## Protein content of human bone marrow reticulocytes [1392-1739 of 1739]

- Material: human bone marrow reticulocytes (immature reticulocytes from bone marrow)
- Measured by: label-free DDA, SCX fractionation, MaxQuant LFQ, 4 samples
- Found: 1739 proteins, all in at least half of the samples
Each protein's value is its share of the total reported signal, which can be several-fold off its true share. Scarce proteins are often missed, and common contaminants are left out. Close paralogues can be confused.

- DCTPP1 [7.1 ppm]
- PPP5C [7.1 ppm]
- FGFR1OP2 [7.1 ppm]
- C2CD5 [7 ppm]
- CHMP3 [7 ppm]
- MPDU1 [7 ppm]
- SCARB2 [7 ppm]
- STX5 [6.9 ppm]
- MRPL1 [6.9 ppm]
- MCM5 [6.9 ppm]
- ECHS1 [6.9 ppm]
- APOO [6.8 ppm]
- LRRC59 [6.8 ppm]
- DCAF8 [6.8 ppm]
- PRDX4 [6.8 ppm]
- EXOC6 [6.7 ppm]
- NDUFB4 [6.7 ppm]
- RTRAF [6.7 ppm]
- PDCL [6.7 ppm]
- LANCL1 [6.6 ppm]
- CIAPIN1 [6.6 ppm]
- MICAL3 [6.6 ppm]
- ISCA1 [6.6 ppm]
- ELAVL1 [6.6 ppm]
- RABGGTA [6.6 ppm]
- FBXO9 [6.6 ppm]
- ZER1 [6.5 ppm]
- VPS37A [6.5 ppm]
- AAMDC [6.5 ppm]
- NDUFA2 [6.5 ppm]
- BPNT1 [6.5 ppm]
- EIF1AD [6.4 ppm]
- PNPT1 [6.4 ppm]
- CENPE [6.4 ppm]
- GBE1 [6.4 ppm]
- SPECC1 [6.3 ppm]
- DDX3Y [6.3 ppm]
- TANK [6.3 ppm]
- NPLOC4 [6.3 ppm]
- NDUFA12 [6.2 ppm]
- TPMT [6.2 ppm]
- ARFGAP2 [6.2 ppm]
- NAPG [6.2 ppm]
- ERCC6L [6.1 ppm]
- NUP88 [6.1 ppm]
- EIF4A3 [6.1 ppm]
- NCEH1 [6.1 ppm]
- DNAJC2 [6.1 ppm]
- TXNDC9 [6.1 ppm]
- PELO [6.1 ppm]
- UBE2L6 [6 ppm]
- DNPEP [6 ppm]
- ZPR1 [6 ppm]
- VAMP8 [6 ppm]
- PACSIN2 [6 ppm]
- MAP2K4 [6 ppm]
- ILK [5.9 ppm]
- EXOC1 [5.9 ppm]
- ADPRS [5.9 ppm]
- CNOT1 [5.9 ppm]
- C11orf68 [5.9 ppm]
- ASPSCR1 [5.8 ppm]
- TBCB [5.8 ppm]
- MYCBP [5.8 ppm]
- HIBADH [5.8 ppm]
- VPS26B [5.8 ppm]
- CYRIB [5.8 ppm]
- IGHG1 [5.8 ppm]
- HNRNPD [5.8 ppm]
- MARF1 [5.7 ppm]
- NUBP1 [5.7 ppm]
- ATG2B [5.7 ppm]
- PGAM5 [5.6 ppm]
- OSBPL8 [5.6 ppm]
- HECTD3 [5.6 ppm]
- IGF2BP2 [5.6 ppm]
- ADRM1 [5.5 ppm]
- USP8 [5.5 ppm]
- SCYL1 [5.5 ppm]
- ACOT13 [5.5 ppm]
- WIPI2 [5.5 ppm]
- TXNRD2 [5.5 ppm]
- NBAS [5.4 ppm]
- SHC1 [5.4 ppm]
- BAG5 [5.4 ppm]
- DNAAF5 [5.3 ppm]
- RABEP1 [5.3 ppm]
- MRPL12 [5.3 ppm]
- RAB3GAP1 [5.3 ppm]
- LSM12 [5.2 ppm]
- SEC31A [5.2 ppm]
- XRN1 [5.2 ppm]
- SUPT5H [5.1 ppm]
- PPP1R21 [5.1 ppm]
- EPN2 [5.1 ppm]
- PNPLA2 [5.1 ppm]
- ATXN3 [5.1 ppm]
- DOHH [5.1 ppm]
- TFAM [5 ppm]
- XPO4 [5 ppm]
- GPN1 [5 ppm]
- ATP6V0A2 [5 ppm]
- YPEL5 [5 ppm]
- RNF114 [4.9 ppm]
- USP11 [4.9 ppm]
- ALDH6A1 [4.9 ppm]
- VTI1B [4.9 ppm]
- TMEM11 [4.8 ppm]
- RPN2 [4.8 ppm]
- PBDC1 [4.8 ppm]
- RAB9A [4.8 ppm]
- VAT1 [4.8 ppm]
- SEC24C [4.8 ppm]
- SLC35A4 [4.8 ppm]
- AFG3L2 [4.7 ppm]
- SYNRG [4.7 ppm]
- NCOA4 [4.7 ppm]
- INPP5B [4.6 ppm]
- HYOU1 [4.6 ppm]
- SEC23B [4.6 ppm]
- TRIP12 [4.6 ppm]
- PPP1CC [4.6 ppm]
- STX12 [4.6 ppm]
- OSBP [4.5 ppm]
- RAP1GDS1 [4.5 ppm]
- MZT2A/MZT2B [4.4 ppm]
- CNOT10 [4.4 ppm]
- GNG5 [4.4 ppm]
- FHIP2A [4.4 ppm]
- PRMT3 [4.4 ppm]
- ERBIN [4.4 ppm]
- ANXA11 [4.4 ppm]
- KGD4 [4.3 ppm]
- SERPINA3 [4.2 ppm]
- GOLGA3 [4.2 ppm]
- LAMP1 [4.2 ppm]
- ACTL6A [4.2 ppm]
- ZFYVE1 [4.2 ppm]
- CRK [4.1 ppm]
- SNX8 [4.1 ppm]
- RBX1 [4.1 ppm]
- STUB1 [4.1 ppm]
- USO1 [4.1 ppm]
- OCIAD1 [4.1 ppm]
- UPF1 [4.1 ppm]
- GAK [4.1 ppm]
- METAP1 [4.1 ppm]
- FLII [4 ppm]
- NAP1L5 [4 ppm]
- GMPR2 [4 ppm]
- MAEA [4 ppm]
- PPP4C [4 ppm]
- EFL1 [4 ppm]
- HSD17B11 [3.9 ppm]
- PRKDC [3.9 ppm]
- FNTA [3.9 ppm]
- ENOSF1 [3.9 ppm]
- AAGAB [3.9 ppm]
- EXOSC8 [3.9 ppm]
- PTPRA [3.8 ppm]
- MCM4 [3.8 ppm]
- ATP2A2 [3.8 ppm]
- BABAM1 [3.8 ppm]
- PSME4 [3.8 ppm]
- DCTN4 [3.8 ppm]
- METTL13 [3.8 ppm]
- ACTR10 [3.7 ppm]
- NEDD4 [3.7 ppm]
- PHKB [3.7 ppm]
- PARP10 [3.7 ppm]
- MRPL11 [3.7 ppm]
- HNRNPM [3.7 ppm]
- PGRMC2 [3.6 ppm]
- GIGYF2 [3.6 ppm]
- HSD17B12 [3.6 ppm]
- STK38 [3.6 ppm]
- YRDC [3.6 ppm]
- TBC1D13 [3.4 ppm]
- NDUFA7 [3.4 ppm]
- MAP4K4/MINK1/TNIK [3.4 ppm]
- APOD [3.4 ppm]
- UBR7 [3.4 ppm]
- HTT [3.4 ppm]
- VPS45 [3.4 ppm]
- CD82 [3.4 ppm]
- FXN [3.3 ppm]
- NDUFA8 [3.3 ppm]
- EMD [3.3 ppm]
- ARL8B/ARL8A [3.3 ppm]
- C9orf78 [3.3 ppm]
- VPS33B [3.3 ppm]
- TWF1 [3.3 ppm]
- IFT27 [3.2 ppm]
- CNOT9 [3.2 ppm]
- UBE2I [3.2 ppm]
- CHID1 [3.2 ppm]
- GSTK1 [3.1 ppm]
- MTURN [3.1 ppm]
- BRAP [3.1 ppm]
- SRR [3.1 ppm]
- POLR2B [3.1 ppm]
- ANXA5 [3 ppm]
- ANKZF1 [3 ppm]
- LGALS8 [3 ppm]
- NUB1 [3 ppm]
- SRPK1 [3 ppm]
- KIF5B [3 ppm]
- COX7A2L [2.9 ppm]
- TXNDC5 [2.9 ppm]
- CDC42EP4 [2.9 ppm]
- RAB3GAP2 [2.9 ppm]
- GGH [2.9 ppm]
- ILF3 [2.9 ppm]
- SUPV3L1 [2.9 ppm]
- LAMTOR2 [2.8 ppm]
- PPP2R5E [2.8 ppm]
- USP25 [2.8 ppm]
- PCYT2 [2.8 ppm]
- NEDD4L [2.8 ppm]
- SPAG9 [2.7 ppm]
- PPP3CB [2.7 ppm]
- ARMC10 [2.7 ppm]
- DCTN5 [2.7 ppm]
- PIN4 [2.7 ppm]
- ARMC6 [2.7 ppm]
- UBQLN2 [2.7 ppm]
- FRMD4A [2.7 ppm]
- FAS [2.7 ppm]
- HNRNPDL [2.7 ppm]
- PAIP1 [2.6 ppm]
- AGPAT5 [2.6 ppm]
- SH3BP5L [2.6 ppm]
- CERT1 [2.6 ppm]
- RNF10 [2.6 ppm]
- FMR1 [2.6 ppm]
- STX6 [2.6 ppm]
- STX16 [2.5 ppm]
- TAOK3 [2.5 ppm]
- SNX15 [2.5 ppm]
- OXR1 [2.5 ppm]
- NARF [2.5 ppm]
- DNAJC6 [2.5 ppm]
- ESYT2 [2.5 ppm]
- FBXO4 [2.4 ppm]
- AHCYL1/AHCYL2 [2.4 ppm]
- ARMT1 [2.4 ppm]
- WASHC2A [2.4 ppm]
- PRKCI [2.3 ppm]
- PIEZO1 [2.3 ppm]
- UBE3C [2.3 ppm]
- OGFR [2.2 ppm]
- HACD3 [2.2 ppm]
- LNPEP [2.2 ppm]
- CTSZ [2.2 ppm]
- TIAL1 [2.1 ppm]
- CLPX [2.1 ppm]
- RAPGEF6 [2.1 ppm]
- XRCC5 [2.1 ppm]
- SCCPDH [2.1 ppm]
- NAA25 [2 ppm]
- HAUS6 [2 ppm]
- CCDC22 [2 ppm]
- ABRAXAS2 [2 ppm]
- HP/HPR [2 ppm]
- DLG1 [2 ppm]
- NPM1 [2 ppm]
- TRIP4 [1.9 ppm]
- COMMD4 [1.9 ppm]
- EIF2AK2 [1.9 ppm]
- TENT5C [1.9 ppm]
- NR2C2AP [1.9 ppm]
- RBMX [1.9 ppm]
- HMGB1/HMGB1P1 [1.9 ppm]
- HDDC2 [1.9 ppm]
- TSTD1 [1.8 ppm]
- WIPI1 [1.8 ppm]
- CNOT11 [1.8 ppm]
- ANAPC7 [1.8 ppm]
- PIR [1.8 ppm]
- SEH1L [1.7 ppm]
- NUP43 [1.7 ppm]
- NFS1 [1.7 ppm]
- TOMM6 [1.7 ppm]
- RRAGC/RRAGD [1.7 ppm]
- SNX17 [1.7 ppm]
- BDH1 [1.7 ppm]
- CPEB4 [1.6 ppm]
- PTRHD1 [1.6 ppm]
- DBI [1.6 ppm]
- CSK [1.6 ppm]
- PI4KA [1.5 ppm]
- KYAT3 [1.5 ppm]
- PAGR1 [1.5 ppm]
- DSP [1.5 ppm]
- PASK [1.5 ppm]
- DRG2 [1.5 ppm]
- DDHD1 [1.4 ppm]
- TUBGCP4 [1.4 ppm]
- RPL22L1 [1.4 ppm]
- HSPBP1 [1.4 ppm]
- PYCR1 [1.4 ppm]
- GNL1 [1.4 ppm]
- DCTN3 [1.4 ppm]
- ACY1 [1.3 ppm]
- PANK2 [1.3 ppm]
- UBE2Z [1.3 ppm]
- DCPS [1.3 ppm]
- CELF1 [1.3 ppm]
- CCDC9 [1.3 ppm]
- NUCB2 [1.3 ppm]
- ISG15 [1.3 ppm]
- RNF31 [1.2 ppm]
- DAAM1 [1.2 ppm]
- MCCC1 [1.2 ppm]
- PUS1 [1.2 ppm]
- RNF213 [1.2 ppm]
- PPP2R2A [1.1 ppm]
- EPG5 [1.1 ppm]
- CAPN7 [1.1 ppm]
- MRPL49 [1.1 ppm]
- DTX3L [1 ppm]
- DDRGK1 [1 ppm]
- GINS2 [1 ppm]
- TJP2 [1 ppm]
- PCNT [1 ppm]
- VPS35L [1 ppm]
- SHCBP1 [0.99 ppm]
- PMPCB [0.99 ppm]
- EXOSC2 [0.98 ppm]
- WDR45 [0.98 ppm]
- EIPR1 [0.98 ppm]
- OXSM [0.96 ppm]
- LRSAM1 [0.89 ppm]
- ECSIT [0.88 ppm]
- ACOT1/ACOT2 [0.86 ppm]
- TMED2 [0.82 ppm]
- POLR2D [0.79 ppm]
- COMMD8 [0.77 ppm]
- USE1 [0.74 ppm]
- VPS11 [0.73 ppm]
- TRUB1 [0.68 ppm]
- ASF1A [0.64 ppm]
- CD99 [0.59 ppm]
- SETD3 [0.56 ppm]
- GGA3 [0.47 ppm]
- AKT1 [0.43 ppm]
- FGG [0.33 ppm]
- ESPN [0.13 ppm]